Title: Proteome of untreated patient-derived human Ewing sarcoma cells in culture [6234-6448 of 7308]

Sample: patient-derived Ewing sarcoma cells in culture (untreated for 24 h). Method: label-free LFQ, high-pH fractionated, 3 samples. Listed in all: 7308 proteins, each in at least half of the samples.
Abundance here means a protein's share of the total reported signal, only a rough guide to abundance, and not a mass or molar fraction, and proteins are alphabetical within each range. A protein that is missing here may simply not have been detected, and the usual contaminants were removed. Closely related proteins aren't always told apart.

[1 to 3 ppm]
  ATP-binding cassette sub-family C member 5 (ABCC5)
  Tyrosine-protein kinase ABL2 (ABL2)
  BRCA1-A complex subunit Abraxas 1 (ABRAXAS1)
  2-aminoethanethiol dioxygenase (ADO)
  A-kinase anchor protein 10, mitochondrial (AKAP10)
  Dol-P-Glc:Glc(2)Man(9)GlcNAc(2)-PP-Dol alpha-1,2-glucosyltransferase (ALG10B/ALG10)
  Dolichyl pyrophosphate Glc1Man9GlcNAc2 alpha-1,3-glucosyltransferase (ALG8)
  Rho GTPase-activating protein 12 (ARHGAP12)
  ADP-ribosylation factor-like protein 13B (ARL13B)
  ADP-ribosylation factor-like protein 6 (ARL6)
  Histone chaperone ASF1A (ASF1A)
  Arginyl-tRNA--protein transferase 1 (ATE1)
  Beclin 1-associated autophagy-related key regulator (ATG14)
  Serine/threonine-protein kinase ATR (ATR)
  BAG family molecular chaperone regulator 2 (BAG2)
  Bargin (BARGIN)
  B-cell CLL/lymphoma 7 protein family member C (BCL7C)
  Protein bicaudal D homolog 1 (BICD1)
  BCL2/adenovirus E1B 19 kDa protein-interacting protein 3 (BNIP3)
  BLOC-1-related complex subunit 5 (BORCS5)
  Bromodomain-containing protein 3 (BRD3)
  Bromodomain-containing protein 9 (BRD9)
  BRI3-binding protein (BRI3BP)
  Uncharacterized protein C19orf47 (C19orf47)
  Glycoprotein-N-acetylgalactosamine 3-beta-galactosyltransferase 1 (C1GALT1)
  Uncharacterized protein C3orf38 (C3orf38)
  Bombesin receptor-activated protein C6orf89 (C6orf89)
  Guided entry of tail-anchored proteins factor CAMLG (CAMLG)
  Probable cysteine--tRNA ligase, mitochondrial (CARS2)
  Coiled-coil domain-containing protein 117 (CCDC117)
  Cyclin-T2 (CCNT2)
  Cadherin-13 (CDH13)
  Centromere protein I (CENPI)
  Centromere protein K (CENPK)
  Centromere protein N (CENPN)
  Centrosomal protein of 63 kDa (CEP63)
  Tetranectin (CLEC3B)
  Calmegin (CLGN)
  Dual specificity protein kinase CLK3 (CLK3)
  Contactin-3 (CNTN3)
  Cordon-bleu protein-like 1 (COBLL1)
  Collagen alpha-3(VI) chain (COL6A3)
  Cytochrome c oxidase assembly protein COX19 (COX19)
  Cortactin-binding protein 2 (CTTNBP2)
  CUE domain-containing protein 1 (CUEDC1)
  Cytochrome b5 reductase 4 (CYB5R4)
  Ubiquitin carboxyl-terminal hydrolase CYLD (CYLD)
  Death-associated protein 1 (DAP)
  Probable ATP-dependent RNA helicase DDX59 (DDX59)
  Diacylglycerol kinase zeta (DGKZ)
  DnaJ homolog subfamily B member 12 (DNAJB12)
  DnaJ homolog subfamily B member 14 (DNAJB14)
  Protein DPCD (DPCD)
  Dihydropyrimidinase-related protein 3 (DPYSL3)
  Dystrobrevin alpha (DTNA)
  tRNA-uridine aminocarboxypropyltransferase 1 (DTWD1)
  Autotaxin (ENPP2)
  Band 4.1-like protein 5 (EPB41L5)
  Protein eva-1 homolog B (EVA1B)
  Protein FAM117B (FAM117B)
  Protein FAM83D (FAM83D)
  Leucine repeat adapter protein 25 (FAM89B)
  F-box only protein 10 (FBXO10)
  Ferredoxin-2, mitochondrial (FDX2)
  Protein fem-1 homolog B (FEM1B)
  Fibroblast growth factor (FGF13)
  Formin-like protein 2 (FMNL2)
  GATA zinc finger domain-containing protein 1 (GATAD1)
  Growth/differentiation factor 15 (GDF15)
  FAD-linked sulfhydryl oxidase ALR (GFER)
  Vitamin K-dependent gamma-carboxylase (GGCX)
  Beta-galactosidase-1-like protein 2 (GLB1L2)
  Golgi-associated plant pathogenesis-related protein 1 (GLIPR2)
  GPI-anchor transamidase component GPAA1 (GPAA1)
  G patch domain-containing protein 2 (GPATCH2)
  Glycerol-3-phosphate dehydrogenase 1-like protein (GPD1L)
  Protein GPR108 (GPR108)
  G protein-coupled receptor kinase 6 (GRK6)
  3'-5' exoribonuclease HELZ2 (HELZ2)
  Transcription factor HES-1 (HES1)
  HLA class I histocompatibility antigen, alpha chain F (HLA-F)
  Heme oxygenase 1 (HMOX1)
  Histamine H1 receptor (HRH1)
  Voltage-gated hydrogen channel 1 (HVCN1)
  Intraflagellar transport protein 140 homolog (IFT140)
  Intraflagellar transport protein 172 homolog (IFT172)
  Interleukin-27 receptor subunit alpha (IL27RA)
  Interferon-stimulated 20 kDa exonuclease-like 2 (ISG20L2)
  Protein Jumonji (JARID2)
  Lysine-specific demethylase 2B (KDM2B)
  Klotho (KL)
  N-lysine methyltransferase KMT5A (KMT5A)
  Keratin, type II cytoskeletal 8 (KRT8)
  Leukocyte receptor cluster member 9 (LENG9)
  DNA ligase 4 (LIG4)
  Hormone-sensitive lipase (LIPE)
  Lon protease homolog 2, peroxisomal (LONP2)
  Lysophospholipid acyltransferase LPCAT4 (LPCAT4)
  Leucine-rich repeat and calponin homology domain-containing protein 1 (LRCH1)
  Leucine-rich repeat-containing protein 1 (LRRC1)
  Leucine-rich repeat-containing protein 20 (LRRC20)
  Microtubule-associated protein RP/EB family member 3 (MAPRE3)
  Nucleotidyltransferase MB21D2 (MB21D2)
  Myocyte-specific enhancer factor 2D (MEF2D)
  Maternal embryonic leucine zipper kinase (MELK)
  Lysosomal dipeptide transporter MFSD1 (MFSD1)
  [F-actin]-monooxygenase MICAL1 (MICAL1)
  MHC class I polypeptide-related sequence B (MICB)
  Calcium uptake protein 2, mitochondrial (MICU2)
  Migration and invasion enhancer 1 (MIEN1)
  MAP kinase-interacting serine/threonine-protein kinase 1 (MKNK1)
  ER membrane protein complex subunit 5 (MMGT1)
  M-phase phosphoprotein 9 (MPHOSPH9)
  Large ribosomal subunit protein mL42 (MRPL42)
  Small ribosomal subunit protein uS10m (MRPS10)
  Small ribosomal subunit protein uS3m (MRPS24)
  Mitochondrial peptide methionine sulfoxide reductase (MSRA)
  Homeobox protein MSX-1 (MSX1)
  Methionyl-tRNA formyltransferase, mitochondrial (MTFMT)
  Methionine synthase reductase (MTRR)
  N-alpha-acetyltransferase 16, NatA auxiliary subunit (NAA16)
  N-acylneuraminate-9-phosphatase (NANP)
  Negative regulator of P-body association (NBDY)
  Nuclear receptor coactivator 1 (NCOA1)
  Nucleolus and neural progenitor protein (NEPRO)
  Nestin (NES)
  Sialidase-3 (NEU3)
  Nuclear factor of activated T-cells, cytoplasmic 1 (NFATC1)
  Neugrin (NGRN)
  Neuropeptide Y receptor type 5 (NPY5R)
  COUP transcription factor 2 (NR2F2/NR2F1)
  Neuropilin-1 (NRP1)
  Oxidoreductase-like domain-containing protein 1 (OXLD1)
  PPP2R1A-PPP2R2A-interacting phosphatase regulator 1 (PABIR1)
  Phosphofurin acidic cluster sorting protein 2 (PACS2)
  Poly(A) polymerase gamma (PAPOLG)
  Protocadherin-18 (PCDH18)
  Pecanex-like protein 3 (PCNX3)
  Proprotein convertase subtilisin/kexin type 6 (PCSK6)
  Choline-phosphate cytidylyltransferase B (PCYT1B)
  Polyhomeotic-like protein 3 (PHC3)
  Phosphorylase b kinase regulatory subunit alpha, liver isoform (PHKA2)
  Phosphatidylinositol 3-kinase regulatory subunit gamma (PIK3R3)
  PIN2/TERF1-interacting telomerase inhibitor 1 (PINX1)
  Type 2 phosphatidylinositol 4,5-bisphosphate 4-phosphatase (PIP4P2)
  Pleckstrin homology domain-containing family J member 1 (PLEKHJ1)
  Plexin-A3 (PLXNA3)
  Podocalyxin (PODXL)
  Peptidyl-prolyl cis-trans isomerase C (PPIC)
  Apoptosis-stimulating of p53 protein 1 (PPP1R13B)
  PRA1 family protein 2 (PRAF2)
  Serine/threonine-protein kinase D3 (PRKD3)
  Protein tyrosine phosphatase type IVA 1 (PTP4A1)
  Securin (PTTG1)
  PX domain-containing protein kinase-like protein (PXK)
  Peroxisomal membrane protein 2 (PXMP2)
  Glutaminyl-peptide cyclotransferase-like protein (QPCTL)
  Ribosomal biogenesis factor (RBIS)
  RNA-binding motif protein, X-linked 2 (RBMX2)
  RanBP2-like and GRIP domain-containing protein 3 (RGPD3)
  RANBP2-like and GRIP domain-containing protein 8 (RGPD8)
  Regulator of G-protein signaling 12 (RGS12)
  E3 ubiquitin-protein ligase RNF168 (RNF168)
  Ribose-5-phosphate isomerase (RPIA)
  Tyrosine-protein kinase RYK (RYK)
  SAM and SH3 domain-containing protein 1 (SASH1)
  Vesicle-trafficking protein SEC22a (SEC22A)
  Sestrin-2 (SESN2)
  Histone-lysine N-methyltransferase SETMAR (SETMAR)
  Seizure protein 6 homolog (SEZ6)
  Endophilin-A3 (SH3GL3)
  SH3 and PX domain-containing protein 2B (SH3PXD2B)
  SH2 domain-containing adapter protein B (SHB)
  NAD-dependent protein deacylase sirtuin-6 (SIRT6)
  Ski-like protein (SKIL)
  Solute carrier family 12 member 7 (SLC12A7)
  Sodium bicarbonate cotransporter 3 (SLC4A7)
  Structure-specific endonuclease subunit SLX4 (SLX4)
  Guanine nucleotide exchange protein SMCR8 (SMCR8)
  Telomerase-binding protein EST1A (SMG6)
  Sorting nexin-24 (SNX24)
  Sorting nexin-7 (SNX7)
  Sterol O-acyltransferase 1 (SOAT1)
  Signal peptide peptidase-like 3 (SPPL3)
  Single-stranded DNA-binding protein 2 (SSBP2)
  Afadin- and alpha-actinin-binding protein (SSX2IP)
  Sushi, von Willebrand factor type A, EGF and pentraxin domain-containing protein 1 (SVEP1)
  Tax1-binding protein 3 (TAX1BP3)
  TBC domain-containing protein kinase-like protein (TBCK)
  THAP domain-containing protein 11 (THAP11)
  Thiamine-triphosphatase (THTPA)
  Transmembrane protein 104 (TMEM104)
  Complex I assembly factor TMEM126B, mitochondrial (TMEM126B)
  Transmembrane protein 184B (TMEM184B)
  Novel acetylcholine receptor chaperone (TMEM35A)
  Transmembrane protein 94 (TMEM94)
  Tropomodulin-2 (TMOD2)
  Tubulin polyglutamylase complex subunit 1 (TPGS1)
  TNF receptor-associated factor 3 (TRAF3)
  Thyrotropin-releasing hormone-degrading ectoenzyme (TRHDE)
  E3 ubiquitin-protein ligase TRIM41 (TRIM41)
  Tastin (TROAP)
  Tau-tubulin kinase 2 (TTBK2)
  Thymidine phosphorylase (TYMP)
  Peroxisomal leader peptide-processing protease (TYSND1)
  Ubiquitin domain-containing protein 2 (UBTD2)
  E3 ubiquitin-protein ligase UHRF2 (UHRF2)
  Ubiquinol-cytochrome-c reductase complex assembly factor 3 (UQCC3)
  Ubiquinol-cytochrome c reductase complex assembly factor 4 (UQCC4)
  WD repeat-containing protein 53 (WDR53)
  Protein YIPF5 (YIPF5)
  Zinc finger BED domain-containing protein 6 (ZBED6)
  Palmitoyltransferase ZDHHC18 (ZDHHC18)
  Zinc finger protein 217 (ZNF217)
  Zinc finger protein 644 (ZNF644)